**Proteome of Desulfuromonas (Trichloromonas) acetexigens anode biofilms at mid-run in standard-magnesium medium [1-453 of 2268]**

Desulfuromonas acetexigens, now also classified as Trichloromonas acetexigens, is an electroactive deltaproteobacterium. It oxidizes acetate and passes the electrons to solid electrodes through multiheme cytochromes and other extracellular electron transfer routes. The biofilms were grown on carbon felt anodes of microbial electrochemical cells in medium with the control magnesium level and harvested midway through the run. Each biofilm was lysed directly from the electrode.

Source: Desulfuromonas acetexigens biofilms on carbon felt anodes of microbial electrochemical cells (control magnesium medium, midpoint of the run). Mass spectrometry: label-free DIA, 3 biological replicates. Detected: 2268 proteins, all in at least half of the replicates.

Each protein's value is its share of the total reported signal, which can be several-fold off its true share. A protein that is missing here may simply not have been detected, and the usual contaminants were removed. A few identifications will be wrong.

Rank	Symbol	Name	Abundance (%)
1	FL622_10115	citrate synthase (unknown stereospecificity)	4
2	groL	Chaperonin GroEL	3.9
3	mdh	Malate dehydrogenase	3.8
4	FL622_13370	Isocitrate dehydrogenase	2.1
5	FL622_13385	2-oxoacid:acceptor oxidoreductase subunit alpha	1.8
6	FL622_11955	Acetyl-CoA hydrolase	1.5
7	FL622_11960	Acetyl-CoA hydrolase	1.4
8	FL622_14855	DNA-binding protein	1.4
9	acnB	Aconitate hydratase B	1.3
10	FL622_00415	Fumarate hydratase class I	1.3
11	atpA	ATP synthase subunit alpha	1.2
12	cysK	Cysteine synthase	1.1
13	rplD	50S ribosomal protein L4	1
14	rpsG	30S ribosomal protein S7	1
15	rpsJ	30S ribosomal protein S10	0.94
16	rpsB	30S ribosomal protein S2	0.84
17	gap	Glyceraldehyde-3-phosphate dehydrogenase	0.83
18	FL622_13275	Fumarate reductase/succinate dehydrogenase flavoprotein subunit	0.81
19	nuoD	NADH-quinone oxidoreductase subunit D	0.81
20	nuoI	NADH-quinone oxidoreductase subunit I	0.8
21	FL622_13395	2-oxoacid:ferredoxin oxidoreductase subunit gamma	0.78
22	rplV	50S ribosomal protein L22	0.77
23	nuoG	NADH-quinone oxidoreductase subunit NuoG	0.76
24	rplA	50S ribosomal protein L1	0.76
25	FL622_13265	Uncharacterized protein	0.71
26	FL622_01690	Aminotransferase class I/II-fold pyridoxal phosphate-dependent enzyme	0.7
27	tuf	Elongation factor Tu	0.7
28	yajC	Sec translocon accessory complex subunit YajC	0.68
29	rplE	50S ribosomal protein L5	0.68
30	rpsE	30S ribosomal protein S5	0.67
31	frr	Ribosome-recycling factor	0.66
32	rpoA	DNA-directed RNA polymerase subunit alpha	0.6
33	FL622_13630	DegQ family serine endoprotease	0.58
34	FL622_09045	NADH-quinone oxidoreductase subunit M	0.57
35	rplB	50S ribosomal protein L2	0.57
36	ilvC	Ketol-acid reductoisomerase (NADP(+))	0.55
37	FL622_10390	Porin	0.53
38	FL622_03385	OmpA family protein	0.52
39	tsf	Elongation factor Ts	0.52
40	rpsD	30S ribosomal protein S4	0.5
41	FL622_05295	O-acetylhomoserine aminocarboxypropyltransferase/cysteine synthase	0.5
42	rplO	50S ribosomal protein L15	0.49
43	dnaK	Chaperone protein DnaK	0.46
44	FL622_06540	Porin	0.45
45	nifJ	Pyruvate:ferredoxin (Flavodoxin) oxidoreductase	0.44
46	FL622_03090	Flagellar hook protein FlgE	0.44
47	rplP	50S ribosomal protein L16	0.43
48	rpsP	30S ribosomal protein S16	0.42
49	FL622_08915	C4-dicarboxylate transporter	0.42
50	nuoB	NADH-quinone oxidoreductase subunit B	0.41
51	ilvB	Acetolactate synthase	0.41
52	FL622_10385	Rhodanese domain-containing protein	0.41
53	atpD	ATP synthase subunit beta	0.39
54	FL622_13390	2-oxoacid:ferredoxin oxidoreductase subunit beta	0.39
55	rpsR	30S ribosomal protein S18	0.39
56	rpsC	30S ribosomal protein S3	0.38
57	FL622_03625	Molybdopterin-dependent oxidoreductase	0.38
58	rplX	50S ribosomal protein L24	0.37
59	rpsS	30S ribosomal protein S19	0.36
60	rplT	50S ribosomal protein L20	0.34
61	feoB	Ferrous iron transport protein B	0.33
62	htpG	Chaperone protein HtpG	0.33
63	FL622_09885	Outer membrane beta-barrel domain-containing protein	0.33
64	FL622_13885	Tetratricopeptide repeat protein	0.33
65	rpsL	30S ribosomal protein S12	0.31
66	atpH	ATP synthase subunit delta	0.31
67	rplI	50S ribosomal protein L9	0.31
68	FL622_13145	HU family DNA-binding protein	0.31
69	hppA	Putative K(+)-stimulated pyrophosphate-energized sodium pump	0.29
70	rplM	50S ribosomal protein L13	0.29
71	FL622_15530	Pyruvate, phosphate dikinase	0.28
72	asd	Aspartate-semialdehyde dehydrogenase	0.27
73	glyA	Serine hydroxymethyltransferase	0.27
74	fusA	Elongation factor G	0.27
75	FL622_10375	TAXI family TRAP transporter solute-binding subunit	0.26
76	FL622_14290	Glutamate dehydrogenase	0.26
77	FL622_13270	succinate dehydrogenase	0.26
78	rpoC	DNA-directed RNA polymerase subunit beta'	0.25
79	FL622_00700	30S ribosomal protein S1	0.24
80	nuoC	NADH-quinone oxidoreductase subunit C	0.24
81	rpsI	30S ribosomal protein S9	0.23
82	purA	Adenylosuccinate synthetase	0.23
83	nuoF	NADH-quinone oxidoreductase subunit NuoF	0.23
84	rpmB	50S ribosomal protein L28	0.22
85	FL622_01275	Integration host factor subunit alpha	0.22
86	rplN	50S ribosomal protein L14	0.21
87	fdnG	Formate dehydrogenase-N subunit alpha	0.21
88	FL622_03620	Dihydropyrimidine dehydrogenase subunit A	0.2
89	FL622_13280	Succinate dehydrogenase cytochrome b subunit	0.2
90	nuoH	NADH-quinone oxidoreductase subunit H	0.2
91	tpx	Thiol peroxidase	0.2
92	FL622_10040	Probable transcriptional regulatory protein FL622_10040	0.2
93	metK	S-adenosylmethionine synthase	0.2
94	hemL	Glutamate-1-semialdehyde 2,1-aminomutase	0.2
95	ftsH	ATP-dependent zinc metalloprotease FtsH	0.2
96	cysE	Serine acetyltransferase	0.2
97	FL622_00050	Efflux RND transporter permease subunit	0.2
98	pta	phosphate acetyltransferase	0.2
99	eno	Enolase	0.2
100	pnp	Polyribonucleotide nucleotidyltransferase	0.19
101	hybA	Hydrogenase 2 operon protein HybA	0.19
102	FL622_11695	Peptidyl-prolyl cis-trans isomerase	0.19
103	pckA	Phosphoenolpyruvate carboxykinase (ATP)	0.19
104	rpoB	DNA-directed RNA polymerase subunit beta	0.18
105	hcp	Hydroxylamine reductase	0.18
106	infB	Translation initiation factor IF-2	0.18
107	raiA	Ribosome hibernation promoting factor	0.17
108	FL622_04340	Aspartokinase	0.17
109	ilvN	Acetolactate synthase small subunit	0.17
110	rpsK	30S ribosomal protein S11	0.17
111	FL622_12235	MucR family transcriptional regulator	0.17
112	guaB	Inosine-5'-monophosphate dehydrogenase	0.17
113	ftsA	Cell division protein FtsA	0.17
114	leuA	2-isopropylmalate synthase	0.17
115	FL622_08290	Saccharopine dehydrogenase family protein	0.17
116	atpG	ATP synthase gamma chain	0.17
117	wrbA	NAD(P)H dehydrogenase (quinone)	0.16
118	FL622_07430	Nickel-dependent hydrogenase large subunit	0.16
119	FL622_07155	Rrf2 family transcriptional regulator	0.16
120	FL622_11660	NAD(P)/FAD-dependent oxidoreductase	0.16
121	FL622_13805	branched-chain-amino-acid transaminase	0.16
122	FL622_07310	Flagellin	0.15
123	rpmI	50S ribosomal protein L35	0.15
124	folD	Bifunctional protein FolD	0.15
125	cysN	Sulfate adenylyltransferase subunit 1	0.14
126	FL622_08435	Response regulator transcription factor	0.14
127	argG	Argininosuccinate synthase	0.14
128	purH	Bifunctional purine biosynthesis protein PurH	0.14
129	alaS	Alanine--tRNA ligase	0.14
130	rplY	50S ribosomal protein L25	0.14
131	leuB	3-isopropylmalate dehydrogenase	0.14
132	atpF	ATP synthase subunit b	0.14
133	nuoL	NADH-quinone oxidoreductase subunit L	0.14
134	rfbA	Glucose-1-phosphate thymidylyltransferase	0.13
135	FL622_15725	IclR family transcriptional regulator	0.13
136	FL622_12630	Ferrous iron transport protein A	0.13
137	gyrB	DNA gyrase subunit B	0.13
138	pilQ	Type IV pilus secretin PilQ	0.13
139	FL622_01525	ACT domain-containing protein	0.13
140	FL622_04985	Vitamin B12-dependent ribonucleotide reductase	0.13
141	FL622_00285	Prepilin-type N-terminal cleavage/methylation domain-containing protein	0.13
142	FL622_04120	Phosphoglucomutase	0.13
143	pal	Peptidoglycan-associated lipoprotein	0.13
144	FL622_06150	OmpH family outer membrane protein	0.13
145	scpA	Methylmalonyl-CoA mutase	0.13
146	FL622_03235	Cytochrome c biogenesis protein ResB	0.12
147	tolB	Tol-Pal system protein TolB	0.12
148	pyrC	Dihydroorotase	0.12
149	FL622_05795	Penicillin-binding protein activator LpoB	0.12
150	FL622_15070	SH3 domain-containing protein	0.12
151	FL622_06260	P-II family nitrogen regulator	0.12
152	rny	Ribonuclease Y	0.12
153	FL622_06965	6-bladed beta-propeller	0.12
154	FL622_10035	BON domain-containing protein	0.12
155	pyrH	Uridylate kinase	0.12
156	FL622_14630	Catalase	0.12
157	FL622_06590	Biotin carboxylase	0.11
158	recA	Protein RecA	0.11
159	carB	Carbamoyl-phosphate synthase large chain	0.11
160	ettA	Energy-dependent translational throttle protein EttA	0.11
161	psd	Phosphatidylserine decarboxylase proenzyme	0.11
162	FL622_06935	Penicillin-binding protein activator LpoB	0.11
163	FL622_00460	3-isopropylmalate dehydratase small subunit	0.11
164	tig	Trigger factor	0.11
165	pgk	Phosphoglycerate kinase	0.11
166	FL622_03170	Flagellar basal body protein	0.11
167	purC	Phosphoribosylaminoimidazole-succinocarboxamide synthase	0.11
168	ftsZ	Cell division protein FtsZ	0.11
169	FL622_11365	Methylamine utilization protein MauE	0.11
170	pheT	Phenylalanine--tRNA ligase beta subunit	0.11
171	FL622_13920	Cation acetate symporter	0.11
172	FL622_06600	D-3-phosphoglycerate dehydrogenase	0.11
173	pyrB	Aspartate carbamoyltransferase	0.1
174	FL622_12835	Cytochrome c biogenesis protein ResB	0.1
175	FL622_05900	SDR family oxidoreductase	0.1
176	FL622_15555	NAD(P)-dependent oxidoreductase	0.1
177	FL622_04150	TIGR03016 family PEP-CTERM system-associated outer membrane protein	0.1
178	FL622_13575	Extracellular solute-binding protein	0.099
179	lysS	Lysine--tRNA ligase	0.099
180	FL622_06595	Acetyl-CoA carboxylase carboxyltransferase subunit	0.099
181	rpsO	30S ribosomal protein S15	0.098
182	rplF	50S ribosomal protein L6	0.098
183	FL622_15815	Single-stranded DNA-binding protein	0.098
184	FL622_03880	Lipoprotein	0.097
185	hemB	Delta-aminolevulinic acid dehydratase	0.096
186	typA	50S ribosomal subunit assembly factor BipA	0.095
187	FL622_00250	Aminopeptidase P family protein	0.093
188	nusA	Transcription termination/antitermination protein NusA	0.093
189	rplS	50S ribosomal protein L19	0.093
190	FL622_14870	histidine kinase	0.093
191	FL622_06250	Threonine synthase	0.092
192	FL622_15195	Type IV pilus twitching motility protein PilT	0.092
193	ybgF	Cell division coordinator CpoB	0.091
194	FL622_09635	Pyruvate carboxylase	0.091
195	FL622_15810	Carbonic anhydrase	0.091
196	dapL	LL-diaminopimelate aminotransferase	0.089
197	nuoK	NADH-quinone oxidoreductase subunit K	0.089
198	FL622_07440	Hydrogenase small subunit	0.088
199	secA	Protein translocase subunit SecA	0.087
200	FL622_09455	Enoyl-[acyl-carrier-protein] reductase	0.087
201	gyrA	DNA gyrase subunit A	0.087
202	hisC	Histidinol-phosphate aminotransferase	0.086
203	iorA	Indolepyruvate oxidoreductase subunit IorA	0.086
204	FL622_04345	(R)-citramalate synthase	0.086
205	FL622_16605	Type IV pilus twitching motility protein PilT	0.085
206	FL622_03920	Nitrite/sulfite reductase	0.084
207	rplJ	50S ribosomal protein L10	0.083
208	FL622_13645	NAD(P)H-quinone oxidoreductase	0.082
209	trxA	Thioredoxin	0.081
210	hslU	ATP-dependent protease ATPase subunit HslU	0.081
211	FL622_09190	TRAP transporter substrate-binding protein	0.081
212	FL622_07145	NAD-dependent malic enzyme	0.079
213	FL622_11675	Rubrerythrin family protein	0.079
214	nadB	L-aspartate oxidase	0.079
215	amrA	AmmeMemoRadiSam system protein A	0.079
216	glmS	Glutamine--fructose-6-phosphate aminotransferase [isomerizing]	0.078
217	FL622_03935	PLP-dependent transferase	0.076
218	glyQ	Glycine--tRNA ligase alpha subunit	0.075
219	FL622_11575	J domain-containing protein	0.075
220	yidC	Membrane protein insertase YidC	0.075
221	secD	Protein translocase subunit SecD	0.075
222	FL622_00455	3-isopropylmalate dehydratase large subunit	0.074
223	FL622_03420	DUF3373 domain-containing protein	0.073
224	trpB	Tryptophan synthase beta chain	0.072
225	hemC	Porphobilinogen deaminase	0.072
226	rpsH	30S ribosomal protein S8	0.072
227	murF	UDP-N-acetylmuramoyl-tripeptide--D-alanyl-D-alanine ligase	0.071
228	rpmA	50S ribosomal protein L27	0.071
229	pheS	Phenylalanine--tRNA ligase alpha subunit	0.07
230	FL622_13195	Universal stress protein	0.07
231	FL622_12200	Electron transfer flavoprotein subunit alpha	0.069
232	mreB	Cell shape-determining protein MreB	0.069
233	aspS	Aspartate--tRNA(Asp/Asn) ligase	0.069
234	dapA	4-hydroxy-tetrahydrodipicolinate synthase	0.068
235	FL622_09250	Uncharacterized protein	0.068
236	ilvD	Dihydroxy-acid dehydratase	0.068
237	ileS	Isoleucine--tRNA ligase	0.067
238	FL622_11480	Ferritin	0.067
239	hfq	RNA-binding protein Hfq	0.066
240	cysD	Sulfate adenylyltransferase subunit 2	0.066
241	FL622_10620	Porin family protein	0.065
242	pyrG	CTP synthase	0.065
243	FL622_09435	Tetratricopeptide repeat protein	0.064
244	FL622_14220	DUF1573 domain-containing protein	0.063
245	FL622_03685	D-3-phosphoglycerate dehydrogenase	0.063
246	infA	Translation initiation factor IF-1	0.062
247	FL622_09390	Octaprenyl diphosphate synthase	0.062
248	adeC	AdeC/AdeK/OprM family multidrug efflux complex outer membrane factor	0.062
249	FL622_04740	MBL fold metallo-hydrolase	0.062
250	FL622_00195	SPOR domain-containing protein	0.062
251	glyS	Glycine--tRNA ligase beta subunit	0.062
252	rfbD	dTDP-4-dehydrorhamnose reductase	0.062
253	FL622_00710	Integration host factor subunit beta	0.062
254	FL622_06845	DUF481 domain-containing protein	0.061
255	FL622_02935	Cytochrome b	0.061
256	thiG	Thiazole synthase	0.061
257	lpdA	Dihydrolipoyl dehydrogenase	0.061
258	FL622_06345	Type IV pilus twitching motility protein PilT	0.061
259	ribBA	Riboflavin biosynthesis protein RibBA	0.06
260	ppnP	Pyrimidine/purine nucleoside phosphorylase	0.06
261	prs	Ribose-phosphate pyrophosphokinase	0.06
262	FL622_02540	Glycine zipper family protein	0.059
263	FL622_07885	LysM peptidoglycan-binding domain-containing protein	0.059
264	FL622_07125	HAMP domain-containing protein	0.058
265	FL622_05500	AAA family ATPase	0.058
266	bamA	Outer membrane protein assembly factor BamA	0.058
267	thrS	Threonine--tRNA ligase	0.058
268	FL622_02905	DUF4139 domain-containing protein	0.058
269	metG	Methionine--tRNA ligase	0.057
270	FL622_06500	Pyridoxal phosphate-dependent aminotransferase	0.057
271	FL622_08640	Alanine--glyoxylate aminotransferase family protein	0.056
272	FL622_06535	VCBS repeat-containing protein	0.056
273	aroF	3-deoxy-7-phosphoheptulonate synthase	0.055
274	FL622_11870	PpiC domain-containing protein	0.055
275	recR	Recombination protein RecR	0.054
276	FL622_00370	SPFH/Band 7/PHB domain protein	0.054
277	glmU	Bifunctional protein GlmU	0.054
278	hisZ	ATP phosphoribosyltransferase regulatory subunit	0.054
279	FL622_05905	FAD-binding oxidoreductase	0.053
280	FL622_10950	M23 family metallopeptidase	0.053
281	FL622_04915	PhoH family protein	0.053
282	FL622_00745	Anti-sigma factor antagonist	0.053
283	accC	Biotin carboxylase	0.052
284	FL622_10955	SDR family oxidoreductase	0.052
285	pheA	Bifunctional chorismate mutase/prephenate dehydratase	0.052
286	FL622_13605	Universal stress protein	0.052
287	FL622_07105	Response regulator	0.051
288	FL622_09980	Serine protein kinase PrkA	0.051
289	FL622_08745	Flagellar assembly protein T N-terminal domain-containing protein	0.051
290	FL622_03335	DUF362 domain-containing protein	0.051
291	FL622_14960	DUF3322 and DUF2220 domain-containing protein	0.05
292	accD	Acetyl-coenzyme A carboxylase carboxyl transferase subunit beta	0.05
293	rnr	Ribonuclease R	0.05
294	mtnA	Methylthioribose-1-phosphate isomerase	0.05
295	FL622_12560	ABC transporter substrate-binding protein	0.05
296	FL622_10650	HAMP domain-containing protein	0.05
297	prfC	Peptide chain release factor 3	0.05
298	ackA	Acetate kinase	0.05
299	FL622_09760	M20/M25/M40 family metallo-hydrolase	0.049
300	FL622_13560	4Fe-4S dicluster domain-containing protein	0.049
301	FL622_12195	(Fe-S)-binding protein	0.049
302	FL622_06245	NADP-dependent malic enzyme	0.049
303	FL622_02625	3-deoxy-D-manno-octulosonate 8-phosphate phosphatase KdsC	0.049
304	FL622_11830	PilC beta-propeller domain-containing protein	0.048
305	FL622_02775	Pilus assembly protein PilO	0.048
306	FL622_12365	PilZ domain-containing protein	0.048
307	accA	Acetyl-coenzyme A carboxylase carboxyl transferase subunit alpha	0.048
308	FL622_11185	Cytochrome C	0.048
309	FL622_00670	Pyridoxal phosphate-dependent aminotransferase	0.048
310	FL622_16575	FAD-binding protein	0.048
311	argB	Acetylglutamate kinase	0.047
312	FL622_02770	Pilus assembly protein PilP	0.047
313	FL622_04160	OmcA/MtrC family decaheme c-type cytochrome	0.047
314	FL622_07995	Hsp20/alpha crystallin family protein	0.047
315	FL622_12990	DUF4388 domain-containing protein	0.047
316	nadC	nicotinate-nucleotide diphosphorylase (carboxylating)	0.047
317	FL622_04300	YbbR-like domain-containing protein	0.047
318	lpxD	UDP-3-O-acylglucosamine N-acyltransferase	0.046
319	valS	Valine--tRNA ligase	0.046
320	FL622_04265	SPOR domain-containing protein	0.046
321	FL622_01570	Integration host factor subunit beta	0.046
322	purM	Phosphoribosylformylglycinamidine cyclo-ligase	0.046
323	FL622_07730	HAMP domain-containing protein	0.045
324	FL622_08965	LemA family protein	0.045
325	FL622_02960	Sigma-54-dependent Fis family transcriptional regulator	0.045
326	proA	Gamma-glutamyl phosphate reductase	0.045
327	FL622_02810	DUF4389 domain-containing protein	0.044
328	FL622_02320	M42 family metallopeptidase	0.044
329	hisG	ATP phosphoribosyltransferase	0.044
330	pyrD	Dihydroorotate dehydrogenase	0.044
331	FL622_00940	Efflux RND transporter periplasmic adaptor subunit	0.044
332	FL622_09520	aspartate-semialdehyde dehydrogenase	0.043
333	pepA	Probable cytosol aminopeptidase	0.043
334	adk	Adenylate kinase	0.043
335	serS	Serine--tRNA ligase	0.043
336	nusG	Transcription termination/antitermination protein NusG	0.043
337	FL622_06330	Sigma-54-dependent Fis family transcriptional regulator	0.043
338	clpB	Chaperone protein ClpB	0.043
339	FL622_04665	UDP-N-acetylglucosamine 2-epimerase (Non-hydrolyzing)	0.043
340	FL622_03705	HAMP domain-containing protein	0.042
341	proS	Proline--tRNA ligase	0.042
342	FL622_05360	Homoserine dehydrogenase	0.042
343	fabF	3-oxoacyl-[acyl-carrier-protein] synthase 2	0.042
344	FL622_06945	ABC-type transport auxiliary lipoprotein component domain-containing protein	0.042
345	lepB	Signal peptidase I	0.042
346	FL622_04415	UDP glycosyltransferase	0.042
347	FL622_11665	Response regulator	0.042
348	FL622_13045	S41 family peptidase	0.042
349	lon	Lon protease	0.041
350	rpoD	RNA polymerase sigma factor RpoD	0.041
351	ffh	Signal recognition particle protein	0.041
352	FL622_03745	Slp/YeaY family lipoprotein	0.04
353	purL	Phosphoribosylformylglycinamidine synthase subunit PurL	0.04
354	FL622_15675	FprA family A-type flavoprotein	0.04
355	purN	Phosphoribosylglycinamide formyltransferase	0.04
356	gspD	Type II secretion system protein GspD	0.04
357	FL622_09420	Rne/Rng family ribonuclease	0.04
358	rho	Transcription termination factor Rho	0.039
359	FL622_05800	Flagellar assembly protein T N-terminal domain-containing protein	0.039
360	FL622_10370	TRAP transporter fused permease subunit	0.039
361	FL622_08110	UPF0234 protein FL622_08110	0.039
362	FL622_00245	AMP-binding protein	0.039
363	FL622_11915	4Fe-4S dicluster domain-containing protein	0.039
364	FL622_07240	Glycosyltransferase	0.039
365	murC	UDP-N-acetylmuramate--L-alanine ligase	0.039
366	FL622_16030	Beta sliding clamp	0.038
367	FL622_09735	Lipoprotein SmpA/OmlA domain-containing protein	0.038
368	tkt	transketolase	0.038
369	clpX	ATP-dependent Clp protease ATP-binding subunit ClpX	0.038
370	FL622_16060	Peptidyl-prolyl cis-trans isomerase	0.038
371	FL622_07095	Diaminopimelate decarboxylase	0.038
372	glpX	Fructose-1,6-bisphosphatase	0.037
373	argD	Acetylornithine aminotransferase	0.037
374	thiD	Thiamine-phosphate synthase	0.037
375	FL622_03015	Purine-binding chemotaxis protein CheW	0.037
376	FL622_08510	Uncharacterized protein	0.037
377	hemG	Protoporphyrinogen oxidase	0.037
378	FL622_07100	Chemotaxis protein	0.037
379	FL622_04410	Nitroreductase	0.037
380	sucC	Succinate--CoA ligase	0.037
381	FL622_11220	Tail-specific protease	0.036
382	dnaJ	Chaperone protein DnaJ	0.036
383	murG	UDP-N-acetylglucosamine--N-acetylmuramyl-(pentapeptide) pyrophosphoryl-undecaprenol N-acetylglucosamine transferase	0.036
384	FL622_03655	DUF4388 domain-containing protein	0.036
385	FL622_15510	Uncharacterized protein	0.036
386	FL622_08660	GNAT family N-acetyltransferase	0.036
387	hisD	Histidinol dehydrogenase	0.036
388	FL622_00935	Efflux pump membrane transporter	0.036
389	FL622_05950	Dimethylmenaquinone methyltransferase	0.036
390	kdsA	2-dehydro-3-deoxyphosphooctonate aldolase	0.035
391	tolQ	Protein TolQ	0.035
392	FL622_06950	PpiC domain-containing protein	0.035
393	FL622_04635	Phenylacetate--CoA ligase family protein	0.035
394	der	GTPase Der	0.035
395	FL622_10105	Sigma-54-dependent Fis family transcriptional regulator	0.035
396	elbB	Isoprenoid biosynthesis glyoxalase ElbB	0.035
397	hisF	Imidazole glycerol phosphate synthase subunit HisF	0.034
398	tyrS	Tyrosine--tRNA ligase	0.034
399	secF	Protein-export membrane protein SecF	0.034
400	FL622_06215	GAF domain-containing protein	0.034
401	FL622_12340	Glyceraldehyde-3-phosphate dehydrogenase	0.034
402	aroA	3-phosphoshikimate 1-carboxyvinyltransferase	0.034
403	FL622_04790	Ppx/GppA family phosphatase	0.034
404	FL622_16275	Oxidoreductase	0.034
405	FL622_11190	NapC/NirT cytochrome c N-terminal domain-containing protein	0.034
406	FL622_12880	Cytochrome C	0.034
407	FL622_08430	Putative pyruvate, phosphate dikinase regulatory protein	0.033
408	FL622_02175	2-oxoacid:ferredoxin oxidoreductase subunit gamma	0.033
409	fabD	Malonyl CoA-acyl carrier protein transacylase	0.033
410	FL622_16300	Hydrogenase	0.033
411	FL622_13640	Response regulator transcription factor	0.033
412	epsI	EpsI family protein	0.033
413	murA	UDP-N-acetylglucosamine 1-carboxyvinyltransferase	0.033
414	hisS	Histidine--tRNA ligase	0.033
415	argS	Arginine--tRNA ligase	0.032
416	pilM	Type IV pilus assembly protein PilM	0.032
417	FL622_15645	PDZ domain-containing protein	0.032
418	tpiA	Triosephosphate isomerase	0.032
419	deaD	ATP-dependent RNA helicase DeaD	0.032
420	hpt	Hypoxanthine phosphoribosyltransferase	0.032
421	FL622_08635	Uncharacterized protein	0.032
422	FL622_04955	Phosphate/phosphite/phosphonate ABC transporter substrate-binding protein	0.032
423	gatA	Glutamyl-tRNA(Gln) amidotransferase subunit A	0.032
424	FL622_00080	Dihydrolipoyl dehydrogenase	0.031
425	FL622_02890	CHAT domain-containing protein	0.031
426	FL622_14885	DUF3365 domain-containing protein	0.031
427	rpiB	Ribose 5-phosphate isomerase B	0.031
428	FL622_11200	Mechanosensitive ion channel	0.031
429	pfkA	ATP-dependent 6-phosphofructokinase	0.031
430	FL622_09930	MBL fold metallo-hydrolase	0.031
431	trxB	Thioredoxin reductase	0.031
432	FL622_07680	GspL periplasmic domain-containing protein	0.031
433	rsmH	Ribosomal RNA small subunit methyltransferase H	0.031
434	nifS	Cysteine desulfurase IscS	0.031
435	FL622_01550	Na/Pi cotransporter family protein	0.031
436	FL622_12575	ATP-binding cassette domain-containing protein	0.03
437	ndk	Nucleoside diphosphate kinase	0.03
438	FL622_05825	inorganic diphosphatase	0.03
439	purD	Phosphoribosylamine--glycine ligase	0.03
440	FL622_07000	Methyl-accepting chemotaxis protein	0.03
441	FL622_14905	Methyl-accepting chemotaxis protein	0.03
442	FL622_09205	TRAP transporter substrate-binding protein	0.03
443	ftsY	Signal recognition particle receptor FtsY	0.03
444	rpsA	30S ribosomal protein S1	0.03
445	hldE	Bifunctional protein HldE	0.03
446	argF	Ornithine carbamoyltransferase	0.03
447	FL622_11935	Exosortase system-associated protein, TIGR04073 family	0.03
448	FL622_15065	CBS domain-containing protein	0.029
449	FL622_13635	histidine kinase	0.029
450	guaA	GMP synthase [glutamine-hydrolyzing]	0.029
451	FL622_13785	Uncharacterized protein	0.029
452	FL622_16080	Peptidyl-prolyl cis-trans isomerase	0.029
453	pgi	Glucose-6-phosphate isomerase	0.029

Enzymes of the tricarboxylic acid cycle dominate the top of the list: citrate synthase, malate dehydrogenase, isocitrate dehydrogenase, aconitase, fumarate hydratase and a 2-oxoacid oxidoreductase, with two acetyl-CoA hydrolase-family proteins close behind. This suits an organism that fully oxidizes acetate to CO2. Several NADH-quinone oxidoreductase subunits, ATP synthase and the flagellar hook protein FlgE also rank highly.